## Caenorhabditis elegans DeHydrogenases, Short chain (dhs-25)

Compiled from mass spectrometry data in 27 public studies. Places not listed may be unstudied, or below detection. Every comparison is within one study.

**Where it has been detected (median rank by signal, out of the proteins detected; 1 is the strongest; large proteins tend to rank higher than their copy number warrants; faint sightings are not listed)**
intestine — no. 110 of 2100 (1 study)
whole animal — no. 360 of 4700 (4 studies, 280 to 430)
whole body — no. 410 of 4700 (7 studies, 220 to 1400)
whole organism — no. 430 of 4100 (6 studies, 240 to 550)
adult worm — no. 480 of 2100 (1 study)
young adult — no. 700 of 3000 (4 studies, 620 to 760)
dauer larva — no. 740 of 3100 (1 study)
larva — no. 870 of 3300 (1 study)
gonad — no. 850 of 2500 (1 study)
L4 larva — no. 1000 of 1700 (1 study)

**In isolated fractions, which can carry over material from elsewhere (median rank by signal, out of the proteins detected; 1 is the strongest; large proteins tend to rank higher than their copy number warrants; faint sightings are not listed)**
whole animal, insoluble fraction — no. 390 of 3900 (1 study)
whole-animal lysate, insoluble fraction — no. 410 of 2700 (1 study)
whole animal, polysomes — no. 750 of 2900 (1 study)
whole-animal lysate, soluble fraction — no. 940 of 4000 (1 study)

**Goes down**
single whole adult Caenorhabditis elegans worms; adult day 10 vs adult day 1: 1.9-fold (n=10)
single whole adult Caenorhabditis elegans worms; adult day 10 vs adult day 5: 2.1-fold (n=10)
insoluble protein aggregates from Caenorhabditis elegans; day 6 vs day 0, wild type: 5-fold (n=3)
whole Caenorhabditis elegans worms; ufd-3 mutant vs wild type: 1.8-fold (n=3)
soluble fraction of lysate from non-synchronized hsp-17 deletion Caenorhabditis elegans heated at 37 °C; added Sip1 vs no added chaperone: 1.6-fold (n=4)
whole adult C. elegans worms; day 15 vs day 1 of adulthood, wild type: 1.7-fold (n=4)
whole adult Caenorhabditis elegans worms fed E. coli HT115; tif-1A RNAi vs control RNAi at adult day 12: 1.5-fold (n=5)
whole adult Caenorhabditis elegans worms fed E. coli HT115; adult day 12 vs adult day 2, both control RNAi: 2.1-fold (n=5)
young adult Caenorhabditis elegans worms; vhl-1(ok161) mutant vs wild type: 1.6-fold (n=3)
whole 4-day-old adult Caenorhabditis elegans EG1285 unc-47p::GFP GABAergic reporter worms; 200 µg/mL silica nanoparticles vs water mock control: 1.8-fold (n=6)
whole wild-type Caenorhabditis elegans worms grown on E. coli; metformin (100 mM) vs untreated, in wild-type worms: 2.9-fold (n=3)

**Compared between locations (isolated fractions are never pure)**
Caenorhabditis elegans; gonad vs intestine, single-worm tissue: 22-fold lower (n=6)
Caenorhabditis elegans; gonad vs intestine, tissue pooled from five worms: 47-fold lower (n=4)
Caenorhabditis elegans; gonad vs intestine: 20-fold lower (n=3)